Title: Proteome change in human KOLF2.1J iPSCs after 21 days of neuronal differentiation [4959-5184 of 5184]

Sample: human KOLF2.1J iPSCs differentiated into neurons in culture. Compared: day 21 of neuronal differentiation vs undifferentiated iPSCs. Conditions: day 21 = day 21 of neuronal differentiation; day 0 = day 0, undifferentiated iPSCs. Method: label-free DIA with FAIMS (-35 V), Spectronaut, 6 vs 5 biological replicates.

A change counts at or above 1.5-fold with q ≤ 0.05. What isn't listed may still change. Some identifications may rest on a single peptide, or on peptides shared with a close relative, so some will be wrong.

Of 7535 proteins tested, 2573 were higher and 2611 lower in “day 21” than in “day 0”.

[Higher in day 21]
B-cell receptor-associated protein 29 (BCAP29): 1.6×, 5/6 agree, q=0.03; Striatin-interacting protein 1 (STRIP1): 1.6×, 6/6 agree, q=1e-06; Protocadherin-11 X-linked (PCDH11X): 1.6×, 6/6 agree, q=0.03; Lysosomal protective protein (CTSA): 1.6×, 6/6 agree, q=4e-06; Rho guanine nucleotide exchange factor 7 (ARHGEF7): 1.6×, 6/6 agree, q=3e-08; R3H and coiled-coil domain-containing protein 1 (R3HCC1): 1.6×, 6/6 agree, q=1e-05; Leucine-rich repeat-containing protein 14 (LRRC14): 1.6×, 6/6 agree, q=1e-05; Vacuolar protein sorting-associated protein 51 homolog (VPS51): 1.6×, 6/6 agree, q=5e-06; Serine/arginine-rich splicing factor 4 (SRSF4): 1.6×, 6/6 agree, q=0.01; Propionyl-CoA carboxylase beta chain, mitochondrial (PCCB): 1.6×, 6/6 agree, q=9e-08; Rho GDP-dissociation inhibitor 1 (ARHGDIA): 1.6×, 6/6 agree, q=4e-07; Ubiquinol-cytochrome c reductase complex assembly factor 1 (UQCC1): 1.6×, 6/6 agree, q=0.003; Protein-L-isoaspartate O-methyltransferase domain-containing protein 1 (PCMTD1): 1.6×, 6/6 agree, q=0.004; GMP reductase 2 (GMPR2): 1.6×, 6/6 agree, q=2e-07; Maleylacetoacetate isomerase (GSTZ1): 1.6×, 6/6 agree, q=6e-07; Enoyl-CoA delta isomerase 1, mitochondrial (ECI1): 1.6×, 6/6 agree, q=0.007; DNA excision repair protein ERCC-6 (ERCC6): 1.6×, 6/6 agree, q=0.0003; Density-regulated protein (DENR): 1.6×, 6/6 agree, q=0.001; Pleckstrin homology domain-containing family A member 8 (PLEKHA8): 1.6×, 6/6 agree, q=0.006.
Serine/threonine-protein phosphatase 2A catalytic subunit alpha isoform (PPP2CA): 1.6×, 6/6 agree, q=6e-07; NADPH:adrenodoxin oxidoreductase, mitochondrial (FDXR): 1.6×, 6/6 agree, q=2e-08; UDP-glucose:glycoprotein glucosyltransferase 1 (UGGT1): 1.6×, 6/6 agree, q=4e-08; Uncharacterized protein C1orf198 (C1orf198): 1.6×, 6/6 agree, q=0.009; Engulfment and cell motility protein 1 (ELMO1): 1.6×, 6/6 agree, q=2e-05; Glutathione synthetase (GSS): 1.6×, 6/6 agree, q=2e-07; Ubiquitin carboxyl-terminal hydrolase 32 (USP32): 1.6×, 6/6 agree, q=2e-06; Cytochrome c1, heme protein, mitochondrial (CYC1): 1.6×, 6/6 agree, q=1e-06; Smad nuclear-interacting protein 1 (SNIP1): 1.6×, 6/6 agree, q=0.008; E3 ubiquitin-protein ligase UBR1 (UBR1): 1.6×, 6/6 agree, q=3e-05; Oxysterol-binding protein-related protein 2 (OSBPL2): 1.6×, 6/6 agree, q=0.003; Transcription initiation protein SPT3 homolog (SUPT3H): 1.6×, 6/6 agree, q=0.0002; 14-3-3 protein epsilon (YWHAE): 1.6×, 6/6 agree, q=2e-05; Proline-rich protein 36 (PRR36): 1.6×, 6/6 agree, q=2e-05; Bis(5'-nucleosyl)-tetraphosphatase [asymmetrical] (NUDT2): 1.6×, 6/6 agree, q=1e-05; Serine/threonine-protein kinase 4 (STK4): 1.6×, 6/6 agree, q=2e-05; Protein ITPRID2 (ITPRID2): 1.6×, 3/3 agree, q=0.02; Leucine-zipper-like transcriptional regulator 1 (LZTR1): 1.6×, 5/5 agree, q=0.01; GPI ethanolamine phosphate transferase 3, catalytic subunit (PIGO): 1.6×, 6/6 agree, q=0.004.
Segment polarity protein dishevelled homolog DVL-3 (DVL3): 1.6×, 6/6 agree, q=0.009; Peptidyl-prolyl cis-trans isomerase-like 3 (PPIL3): 1.6×, 6/6 agree, q=6e-07; 3-ketoacyl-CoA thiolase, peroxisomal (ACAA1): 1.6×, 6/6 agree, q=2e-07; Adenomatous polyposis coli protein (APC): 1.6×, 6/6 agree, q=2e-05; Zinc finger protein 14 (ZNF14): 1.6×, 6/6 agree, q=0.007; Ubiquitin-conjugating enzyme E2 J1 (UBE2J1): 1.6×, 6/6 agree, q=0.0001; Death domain-containing protein CRADD (CRADD): 1.6×, 5/6 agree, q=0.02; Synaptosomal-associated protein 29 (SNAP29): 1.6×, 6/6 agree, q=0.0008; Protein fem-1 homolog B (FEM1B): 1.6×, 5/5 agree, q=0.03; Protein zyg-11 homolog B (ZYG11B): 1.6×, 6/6 agree, q=4e-07; Kinesin-like protein KIF20B (KIF20B): 1.5×, 6/6 agree, q=0.009; Thimet oligopeptidase (THOP1): 1.5×, 6/6 agree, q=1e-07; Malignant T-cell-amplified sequence 1 (MCTS1): 1.5×, 6/6 agree, q=4e-07; Disintegrin and metalloproteinase domain-containing protein 11 (ADAM11): 1.5×, 6/6 agree, q=1e-05; Golgi pH regulator A (GPR89A/GPR89B): 1.5×, 6/6 agree, q=0.003; H(+)/Cl(-) exchange transporter 5 (CLCN5): 1.5×, 6/6 agree, q=4e-05; Cilia- and flagella-associated protein 20 (CFAP20): 1.5×, 6/6 agree, q=0.0001; Ubiquitin/ISG15-conjugating enzyme E2 L6 (UBE2L6): 1.5×, 5/6 agree, q=0.02; COP9 signalosome complex subunit 2 (COPS2): 1.5×, 6/6 agree, q=1e-08.
Neurofibromin (NF1): 1.5×, 5/6 agree, q=0.002; Mitochondrial fission factor (MFF): 1.5×, 6/6 agree, q=0.002; DENN domain-containing protein 5A (DENND5A): 1.5×, 6/6 agree, q=0.006; Protein phosphatase 3 catalytic subunit alpha (PPP3CA): 1.5×, 6/6 agree, q=2e-05; Centrosomal protein of 97 kDa (CEP97): 1.5×, 6/6 agree, q=0.0006; Mitochondrial import inner membrane translocase subunit TIM14 (DNAJC19): 1.5×, 6/6 agree, q=1e-06; Rab proteins geranylgeranyltransferase component A 1 (CHM): 1.5×, 6/6 agree, q=0.0001; Translation initiation factor eIF2B subunit epsilon (EIF2B5): 1.5×, 6/6 agree, q=5e-08; Phosphoribosyltransferase domain-containing protein 1 (PRTFDC1): 1.5×, 6/6 agree, q=0.003; Probable cysteine--tRNA ligase, mitochondrial (CARS2): 1.5×, 6/6 agree, q=9e-06; Plasma membrane calcium-transporting ATPase 3 (ATP2B3): 1.5×, 6/6 agree, q=0.05; NADH dehydrogenase [ubiquinone] iron-sulfur protein 3, mitochondrial (NDUFS3): 1.5×, 6/6 agree, q=3e-05; Vacuolar protein sorting-associated protein 26A (VPS26A): 1.5×, 6/6 agree, q=1e-05; Ras-related protein Rab-40C (RAB40C): 1.5×, 6/6 agree, q=0.01; E3 ubiquitin-protein ligase RNF146 (RNF146): 1.5×, 6/6 agree, q=0.0002; Polypyrimidine tract-binding protein 2 (PTBP2): 1.5×, 6/6 agree, q=4e-07; Guanine nucleotide-binding protein-like 1 (GNL1): 1.5×, 6/6 agree, q=2e-07; Iron-sulfur cluster assembly 1 homolog, mitochondrial (ISCA1): 1.5×, 6/6 agree, q=0.0001; 3-keto-steroid reductase/17-beta-hydroxysteroid dehydrogenase 7 (HSD17B7): 1.5×, 6/6 agree, q=9e-08.
WASH complex subunit 4 (WASHC4): 1.5×, 6/6 agree, q=3e-06; Cyclin-dependent kinase 14 (CDK14): 1.5×, 6/6 agree, q=0.0002; Protein transport protein Sec61 subunit beta (SEC61B): 1.5×, 5/6 agree, q=0.03; Constitutive coactivator of PPAR-gamma-like protein 2 (FAM120C): 1.5×, 6/6 agree, q=0.0008; Protein disulfide-isomerase TMX3 (TMX3): 1.5×, 6/6 agree, q=2e-06; Glycine--tRNA ligase (GARS1): 1.5×, 6/6 agree, q=6e-05; Corrinoid adenosyltransferase MMAB (MMAB): 1.5×, 6/6 agree, q=2e-06; Peptide-N(4)-(N-acetyl-beta-glucosaminyl)asparagine amidase (NGLY1): 1.5×, 6/6 agree, q=1e-05; 5'(3')-deoxyribonucleotidase, cytosolic type (NT5C): 1.5×, 6/6 agree, q=0.005; F-box only protein 21 (FBXO21): 1.5×, 6/6 agree, q=0.005; Acidic fibroblast growth factor intracellular-binding protein (FIBP): 1.5×, 6/6 agree, q=2e-05; 26S proteasome non-ATPase regulatory subunit 6 (PSMD6): 1.5×, 6/6 agree, q=0.003; Probable N-acetyltransferase 14 (NAT14): 1.5×, 6/6 agree, q=3e-05; AP-4 complex accessory subunit RUSC1 (RUSC1): 1.5×, 6/6 agree, q=0.01; Integrin alpha-3 (ITGA3): 1.5×, 6/6 agree, q=0.0002; Pleckstrin homology domain-containing family G member 2 (PLEKHG2): 1.5×, 6/6 agree, q=9e-07; TBC1 domain family member 7 (TBC1D7): 1.5×, 6/6 agree, q=0.009; Amphoterin-induced protein 3 (AMIGO3): 1.5×, 5/5 agree, q=0.007; Kinesin-1 heavy chain (KIF5B): 1.5×, 6/6 agree, q=2e-08.
Pantothenate kinase 1 (PANK1): 1.5×, 6/6 agree, q=0.008; STARD3 N-terminal-like protein (STARD3NL): 1.5×, 6/6 agree, q=0.003; Serine/arginine-rich splicing factor 6 (SRSF6): 1.5×, 6/6 agree, q=0.03; Acetyl-CoA acetyltransferase, cytosolic (ACAT2): 1.5×, 6/6 agree, q=2e-07; Transducin beta-like protein 2 (TBL2): 1.5×, 6/6 agree, q=3e-07; Transmembrane protein 192 (TMEM192): 1.5×, 6/6 agree, q=6e-06; Calpain-7 (CAPN7): 1.5×, 6/6 agree, q=2e-06; Transportin-2 (TNPO2): 1.5×, 6/6 agree, q=0.0009; UDP-N-acetylglucosamine--peptide N-acetylglucosaminyltransferase 110 kDa subunit (OGT): 1.5×, 6/6 agree, q=5e-09; ATP synthase mitochondrial F1 complex assembly factor 2 (ATPAF2): 1.5×, 6/6 agree, q=0.0004; GRB2-associated-binding protein 1 (GAB1): 1.5×, 6/6 agree, q=0.02.

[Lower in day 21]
Chaperone Ric-8B (RIC8B): 1.6×, 5/5 agree, q=0.002; RNA-binding protein 26 (RBM26): 1.6×, 6/6 agree, q=3e-08; Protein OS-9 (OS9): 1.6×, 6/6 agree, q=0.007; KICSTOR complex protein SZT2 (SZT2): 1.6×, 5/6 agree, q=0.05; Protein PML (PML): 1.6×, 6/6 agree, q=1e-05; Endoplasmic reticulum mannosyl-oligosaccharide 1,2-alpha-mannosidase (MAN1B1): 1.6×, 6/6 agree, q=4e-05; Protein yippee-like 5 (YPEL5): 1.6×, 6/6 agree, q=0.0002; Protein FAM3C (FAM3C): 1.6×, 6/6 agree, q=0.0004; Putative small nuclear ribonucleoprotein G-like protein 15 (SNRPGP15/SNRPG): 1.6×, 6/6 agree, q=0.0002; Anaphase-promoting complex subunit 2 (ANAPC2): 1.6×, 6/6 agree, q=0.002; Protein FAM234A (FAM234A): 1.6×, 6/6 agree, q=4e-06; Chondroitin sulfate synthase 2 (CHPF): 1.6×, 6/6 agree, q=3e-06; Nuclear pore complex protein Nup85 (NUP85): 1.6×, 6/6 agree, q=5e-05; eIF5-mimic protein 2 (BZW1): 1.6×, 6/6 agree, q=0.0006; SUMO-activating enzyme subunit 2 (UBA2): 1.6×, 6/6 agree, q=1e-08; Protein LSM14 homolog A (LSM14A): 1.6×, 6/6 agree, q=0.003.
Conserved oligomeric Golgi complex subunit 1 (COG1): 1.6×, 6/6 agree, q=3e-05; Zinc finger protein Rlf (RLF): 1.6×, 6/6 agree, q=0.001; Molybdenum cofactor biosynthesis protein 1 (MOCS1): 1.6×, 5/6 agree, q=0.04; A-kinase anchor protein 8-like (AKAP8L): 1.6×, 6/6 agree, q=0.0002; EEF1A lysine methyltransferase 2 (EEF1AKMT2): 1.6×, 6/6 agree, q=0.0004; Probable aminopeptidase NPEPL1 (NPEPL1): 1.6×, 5/6 agree, q=0.002; Chromatin target of PRMT1 protein (CHTOP): 1.6×, 6/6 agree, q=0.0003; Ubiquitin carboxyl-terminal hydrolase 8 (USP8): 1.6×, 6/6 agree, q=6e-07; Mitogen-activated protein kinase 4 (MAPK4): 1.6×, 6/6 agree, q=0.005; Zinc finger FYVE domain-containing protein 21 (ZFYVE21): 1.6×, 5/5 agree, q=0.0007; Regulation of nuclear pre-mRNA domain-containing protein 2 (RPRD2): 1.6×, 6/6 agree, q=2e-06; Lon protease homolog 2, peroxisomal (LONP2): 1.6×, 6/6 agree, q=8e-06; SWI/SNF-related matrix-associated actin-dependent regulator of chromatin subfamily A member 1 (SMARCA1): 1.6×, 6/6 agree, q=2e-05; Protein YIPF4 (YIPF4): 1.6×, 6/6 agree, q=9e-05; DNA-directed RNA polymerase II subunit GRINL1A (POLR2M): 1.6×, 5/6 agree, q=0.01; Telomerase RNA component interacting RNase (TRIR): 1.6×, 6/6 agree, q=1e-06.
ER membrane protein complex subunit 10 (EMC10): 1.6×, 6/6 agree, q=0.002; Interferon gamma receptor 1 (IFNGR1): 1.6×, 5/6 agree, q=0.01; Pseudouridylate synthase TRUB1 (TRUB1): 1.6×, 6/6 agree, q=9e-06; Serine/threonine-protein phosphatase 6 regulatory subunit 1 (PPP6R1): 1.6×, 6/6 agree, q=0.001; Homocysteine-responsive endoplasmic reticulum-resident ubiquitin-like domain member 1 protein (HERPUD1): 1.6×, 2/2 agree, q=0.02; RNA polymerase-associated protein RTF1 homolog (RTF1): 1.6×, 6/6 agree, q=6e-07; Small ribosomal subunit protein mS27 (MRPS27): 1.6×, 6/6 agree, q=1e-06; Protein Smaug homolog 2 (SAMD4B): 1.6×, 6/6 agree, q=0.005; Poly(rC)-binding protein 2 (PCBP2): 1.6×, 6/6 agree, q=3e-06; CXXC-type zinc finger protein 1 (CXXC1): 1.6×, 6/6 agree, q=5e-05; Short transient receptor potential channel 4-associated protein (TRPC4AP): 1.6×, 5/5 agree, q=0.04; Pleiotropic regulator 1 (PLRG1): 1.6×, 5/6 agree, q=0.03; L-lactate dehydrogenase A chain (LDHA): 1.6×, 6/6 agree, q=3e-05; Peptidyl-prolyl cis-trans isomerase FKBP8 (FKBP8): 1.6×, 6/6 agree, q=5e-07; Transcription termination factor 4, mitochondrial (MTERF4): 1.6×, 6/6 agree, q=0.004; Fructose-bisphosphate aldolase A (ALDOA): 1.6×, 6/6 agree, q=7e-07.
Mediator of RNA polymerase II transcription subunit 25 (MED25): 1.6×, 6/6 agree, q=0.0003; Large proline-rich protein BAG6 (BAG6): 1.6×, 6/6 agree, q=3e-06; Small ribosomal subunit protein mS40 (MRPS18B): 1.6×, 5/6 agree, q=0.01; Choline/ethanolaminephosphotransferase 1 (CEPT1): 1.6×, 6/6 agree, q=1e-07; Metastasis-associated protein MTA2 (MTA2): 1.6×, 6/6 agree, q=9e-08; Phosphatidylinositol 3-kinase catalytic subunit type 3 (PIK3C3): 1.6×, 6/6 agree, q=2e-05; NLR family member X1 (NLRX1): 1.6×, 6/6 agree, q=0.0003; Zinc finger protein RFP (TRIM27): 1.6×, 6/6 agree, q=1e-05; Heterogeneous nuclear ribonucleoprotein Q (SYNCRIP): 1.6×, 6/6 agree, q=0.0002; Ankyrin repeat domain-containing protein SOWAHC (SOWAHC): 1.6×, 6/6 agree, q=0.0003; Thyroid hormone receptor-associated protein 3 (THRAP3): 1.6×, 6/6 agree, q=4e-07; Tetratricopeptide repeat protein 14 (TTC14): 1.6×, 6/6 agree, q=0.001; GPI ethanolamine phosphate transferase 2, catalytic subunit (PIGG): 1.6×, 6/6 agree, q=9e-07; E3 ubiquitin-protein ligase Hakai (CBLL1): 1.6×, 6/6 agree, q=0.0002; Aminoacyl tRNA synthase complex-interacting multifunctional protein 1 (AIMP1): 1.6×, 6/6 agree, q=1e-06; Ubiquitin-conjugating enzyme E2 G1 (UBE2G1): 1.6×, 6/6 agree, q=0.0001.
Protein furry homolog-like (FRYL): 1.5×, 6/6 agree, q=0.0008; Cation-dependent mannose-6-phosphate receptor (M6PR): 1.5×, 6/6 agree, q=1e-05; Mitogen-activated protein kinase kinase kinase 7 (MAP3K7): 1.5×, 6/6 agree, q=9e-05; Ribitol 5-phosphate transferase FKRP (FKRP): 1.5×, 6/6 agree, q=0.0002; A-kinase anchor protein 17A (AKAP17A): 1.5×, 5/6 agree, q=0.03; ADP-ribosylation factor-like protein 6-interacting protein 6 (ARL6IP6): 1.5×, 6/6 agree, q=7e-08; PHD finger protein 6 (PHF6): 1.5×, 6/6 agree, q=4e-07; RNA-binding protein 5 (RBM5): 1.5×, 6/6 agree, q=0.002; Protein SCO1 homolog, mitochondrial (SCO1): 1.5×, 5/6 agree, q=0.004; Transcriptional repressor CTCF (CTCF): 1.5×, 6/6 agree, q=0.004; Large ribosomal subunit protein mL44 (MRPL44): 1.5×, 6/6 agree, q=1e-05; Cip1-interacting zinc finger protein (CIZ1): 1.5×, 6/6 agree, q=3e-05; Bifunctional coenzyme A synthase (COASY): 1.5×, 6/6 agree, q=3e-07; Histone-lysine N-methyltransferase 2B (KMT2B): 1.5×, 6/6 agree, q=0.01; WD repeat-containing protein 35 (WDR35): 1.5×, 6/6 agree, q=0.006; Integrator complex subunit 1 (INTS1): 1.5×, 6/6 agree, q=4e-07.
Far upstream element-binding protein 1 (FUBP1): 1.5×, 6/6 agree, q=2e-06; Double-stranded RNA-specific adenosine deaminase (ADAR): 1.5×, 6/6 agree, q=6e-08; Gamma-tubulin complex component 4 (TUBGCP4): 1.5×, 6/6 agree, q=0.0001; Isochorismatase domain-containing protein 2 (ISOC2): 1.5×, 6/6 agree, q=0.0006; Tubulin-specific chaperone E (TBCE): 1.5×, 6/6 agree, q=2e-07; Ribonuclease P protein subunit p29 (POP4): 1.5×, 6/6 agree, q=0.02; General transcription factor 3C polypeptide 4 (GTF3C4): 1.5×, 6/6 agree, q=2e-05; Heterogeneous nuclear ribonucleoprotein M (HNRNPM): 1.5×, 6/6 agree, q=2e-08; Lysosomal Pro-X carboxypeptidase (PRCP): 1.5×, 6/6 agree, q=0.006; Probable ATP-dependent RNA helicase DDX6 (DDX6): 1.5×, 5/6 agree, q=0.02; Methylosome protein WDR77 (WDR77): 1.5×, 6/6 agree, q=2e-09; Exportin-T (XPOT): 1.5×, 6/6 agree, q=1e-08; Protein cramped-like (CRAMP1): 1.5×, 2/2 agree, q=0.03; LIM domain and actin-binding protein 1 (LIMA1): 1.5×, 6/6 agree, q=9e-07; Putative coiled-coil-helix-coiled-coil-helix domain-containing protein CHCHD2P9, mitochondrial (CHCHD2P9/CHCHD2): 1.5×, 6/6 agree, q=0.0001; Protein disulfide-isomerase A6 (PDIA6): 1.5×, 6/6 agree, q=3e-07.
Platelet-activating factor acetylhydrolase 2, cytoplasmic (PAFAH2): 1.5×, 6/6 agree, q=8e-06; DNA-directed RNA polymerase III subunit RPC7 (POLR3G): 1.5×, 4/4 agree, q=0.0005; Threonine--tRNA ligase, mitochondrial (TARS2): 1.5×, 6/6 agree, q=5e-08; General transcription and DNA repair factor IIH helicase/translocase subunit XPB (ERCC3): 1.5×, 6/6 agree, q=0.004; Probable RNA/DNA demethylase ALKBH6 (ALKBH6): 1.5×, 6/6 agree, q=0.001; Chromobox protein homolog 5 (CBX5): 1.5×, 6/6 agree, q=0.0008; Ras GTPase-activating protein-binding protein 2 (G3BP2): 1.5×, 6/6 agree, q=0.0005; 182 kDa tankyrase-1-binding protein (TNKS1BP1): 1.5×, 6/6 agree, q=4e-05; Ankyrin repeat domain-containing protein 27 (ANKRD27): 1.5×, 6/6 agree, q=0.001; AT-rich interactive domain-containing protein 3A (ARID3A): 1.5×, 6/6 agree, q=0.0002; X-ray repair cross-complementing protein 5 (XRCC5): 1.5×, 6/6 agree, q=6e-07; UDP-glucuronic acid decarboxylase 1 (UXS1): 1.5×, 6/6 agree, q=0.03; Cyclin-dependent kinase 10 (CDK10): 1.5×, 6/6 agree, q=0.008; Cell division cycle protein 23 homolog (CDC23): 1.5×, 6/6 agree, q=0.0002; Alpha-enolase (ENO1): 1.5×, 6/6 agree, q=1e-07; A-kinase anchor protein 1, mitochondrial (AKAP1): 1.5×, 6/6 agree, q=3e-05.
Transmembrane 9 superfamily member (E9PSI1): 1.5×, 6/6 agree, q=0.0002; Ribosomal protein S6 kinase alpha-4 (RPS6KA4): 1.5×, 6/6 agree, q=0.02; Heterogeneous nuclear ribonucleoprotein D-like (HNRNPDL): 1.5×, 6/6 agree, q=0.01; GATOR1 complex protein NPRL3 (NPRL3): 1.5×, 6/6 agree, q=0.004; Signal transducer and activator of transcription 5B (STAT5B): 1.5×, 5/6 agree, q=0.007; StAR-related lipid transfer protein 7, mitochondrial (STARD7): 1.5×, 6/6 agree, q=0.0001; Caspase-9 (CASP9): 1.5×, 6/6 agree, q=4e-05; Methylsterol monooxygenase 1 (MSMO1): 1.5×, 6/6 agree, q=7e-09.